**At5g16590 Probable inactive receptor kinase At5g16590 in Arabidopsis thaliana [Q9FMD7]**

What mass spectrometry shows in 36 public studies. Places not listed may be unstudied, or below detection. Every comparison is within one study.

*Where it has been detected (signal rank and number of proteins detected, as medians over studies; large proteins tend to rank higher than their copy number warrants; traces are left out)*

root; rank 890 of 5700 (6 studies, 140 to 2000)
shoot; rank 1400 of 4400 (5 studies, 880 to 2400)
seedling; rank 1600 of 4500 (14 studies, middle half 1100 to 2200)
leaf epidermis; rank 1500 of 3700 (1 study)
leaf epidermis (Arabidopsis thaliana with Fusarium graminearum); rank 1500 of 3600 (1 study)
whole plant; rank 2000 of 5400 (4 studies, 1600 to 3900)
leaf; rank 1700 of 3200 (3 studies, 1600 to 2100)
rosette; rank 2000 of 4600 (2 studies, 1600 to 2500)
cell suspension culture; rank 2700 of 4800 (1 study)

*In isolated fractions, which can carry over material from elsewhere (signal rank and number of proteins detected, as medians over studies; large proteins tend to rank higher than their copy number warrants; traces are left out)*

root, plasma membrane; rank 61 of 4800 (1 study)
cultured cells, clathrin-coated vesicles; rank 240 of 3400 (1 study)
hypocotyl, membranes; rank 220 of 910 (1 study)

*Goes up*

nitrogen starvation vs control with nitrogen — Arabidopsis thaliana Col-0 plants — 2.7x (n=4)
nitrogen starvation vs control with nitrogen, in atg5 knockout — Arabidopsis thaliana plants — 1.5x (n=4)
nitrogen starvation vs control with nitrogen, in atg8 nine-gene mutant — Arabidopsis thaliana plants — 2x (n=4)

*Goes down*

Cvi-0 vs Col-0, imbibed seeds, polysomal fraction — seeds of Arabidopsis thaliana accession Cvi-0 vs seeds of Arabidopsis thaliana accession Col-0 — 4.6x (n=3)
72 h white light vs 0 h (etiolated) — whole seedlings of Arabidopsis thaliana Col-0 grown 3 days in the dark — 1.7x (n=3)
96 h white light vs 0 h (etiolated) — whole seedlings of Arabidopsis thaliana Col-0 grown 3 days in the dark — 1.9x (n=3)
rof1 rof2 double mutant vs wild type, both after heat acclimation at 37 °C — rof1 rof2 double mutant Arabidopsis thaliana seedlings vs wild-type Arabidopsis thaliana seedlings — 2.1x (n=3)
carbon starvation vs control with carbon — Arabidopsis thaliana Col-0 plants — 1.5x (n=4)
carbon starvation vs control with carbon, in atg5 knockout — Arabidopsis thaliana plants — 2.6x (n=4)
carbon starvation vs control with carbon, in atg7 knockout — Arabidopsis thaliana plants — 2.8x (n=4)
carbon starvation vs control with carbon, in atg8 nine-gene mutant — Arabidopsis thaliana plants — 3.1x (n=4)

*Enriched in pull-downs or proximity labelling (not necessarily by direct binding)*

TurboID-ROP6 pull-down vs TurboID-YFP alone, both mock-treated — streptavidin pull-downs from 7-day-old Arabidopsis thaliana seedlings expressing TurboID-Venus-ROP6 vs streptavidin pull-downs from 7-day-old Arabidopsis thaliana seedlings expressing TurboID-YFP — quantified only in ROP6 mock (n=3)

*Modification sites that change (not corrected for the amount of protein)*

S619 and/or S624 phosphorylation (Q9FMD7): phosphite vs phosphate-starved — Arabidopsis thaliana suspension cell cultures — 2.6x lower (n=3)